# Rattus norvegicus A-kinase anchoring protein 9 (Akap9)

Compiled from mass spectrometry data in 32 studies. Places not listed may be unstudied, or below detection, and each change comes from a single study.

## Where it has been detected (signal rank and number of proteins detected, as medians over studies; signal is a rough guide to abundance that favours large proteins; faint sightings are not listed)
* neurointermediate lobe of pituitary: no. 340 of 7400 (2 studies, 200 to 470)
* frontal cortex: no. 1300 of 6700 (1 study)
* primitive heart tube: no. 1600 of 7100 (1 study)
* right atrium: no. 1400 of 5700 (1 study)
* cortical neurons: no. 1300 of 4700 (1 study)
* INS-1 cells: no. 1400 of 5000 (1 study)
* cardiomyocytes: no. 1500 of 5500 (1 study)
* heart primordium: no. 1700 of 7200 (1 study)
* left atrium: no. 1500 of 5600 (1 study)
* medial prefrontal cortex: no. 1400 of 4500 (1 study)
* nucleus accumbens: no. 1500 of 4600 (1 study)
* Sertoli cells: no. 1500 of 4400 (1 study)
* left ventricle: no. 1700 of 5400 (1 study)
* spermatids: no. 1500 of 4200 (1 study)
* right ventricle: no. 1700 of 5300 (1 study)
* atrial cardiomyocytes: no. 1500 of 4400 (1 study)
* INS-1E cells: no. 1900 of 6300 (2 studies, 830 to 3000)
* cultured neuronal cells: no. 2000 of 6300 (1 study)
* PC12 cells: no. 1600 of 3900 (1 study)
* spermatocytes: no. 1800 of 4300 (1 study)
* NR8383 cells: no. 2100 of 6000 (1 study)
* hippocampus: no. 2700 of 8000 (3 studies, 1600 to 4600)
* trigeminal ganglion: no. 2200 of 4800 (1 study)
* submandibular gland: no. 2200 of 4700 (1 study)
* prostate: no. 2200 of 3900 (1 study)
* liver: no. 2400 of 3800 (4 studies, 1800 to 3300)
* medial amygdala: no. 2800 of 4500 (1 study)
* kidney: no. 3900 of 7600 (2 studies)
* bone marrow mesenchymal stromal cells: no. 4800 of 7300 (1 study)

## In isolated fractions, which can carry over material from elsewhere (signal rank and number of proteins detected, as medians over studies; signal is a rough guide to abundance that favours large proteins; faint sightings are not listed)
* kidney, mitochondria: no. 190 of 810 (1 study)
* cultured neuronal cells, culture medium: no. 610 of 2900 (1 study)
* INS-1E cells, nucleus: no. 1200 of 9300 (1 study)
* frontal cortex, synaptosomes: no. 1200 of 6700 (1 study)
* INS-1E cells, cytoplasm: no. 1800 of 6800 (1 study)

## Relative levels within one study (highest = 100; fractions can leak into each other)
* fractions of INS-1E cells: nucleus 100, cytoplasm 46, whole 22, membranes 14

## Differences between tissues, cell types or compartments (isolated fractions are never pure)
* cytoplasm vs total lysate — Rattus norvegicus INS-1E cells — 1.5-fold higher (n=3)
* membrane fraction vs total lysate — Rattus norvegicus INS-1E cells — 1.9-fold lower (n=3)
* nucleus vs total lysate — Rattus norvegicus INS-1E cells — 4.2-fold higher (n=3)

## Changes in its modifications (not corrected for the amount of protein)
* S1256 phosphorylation (F1LPB4): DNP vs untreated — differentiated rat L6 myotubes — 2.1-fold higher (n=4)
* S1256 phosphorylation (F1LPB4): aripiprazole vs untreated — differentiated rat L6 myotubes — 1.7-fold higher (n=4)
* S2759 phosphorylation (F1LPB4): DNP vs untreated — differentiated rat L6 myotubes — quantified only in DNP (n=4)
* S2760 phosphorylation (F1LPB4): DNP vs untreated — differentiated rat L6 myotubes — 2.1-fold higher (n=4)
* S3707 phosphorylation (A0A0G2K548): cyclosporine A (3 days) vs saline vehicle — kidney of Wistar rats — 1.5-fold higher (n=4)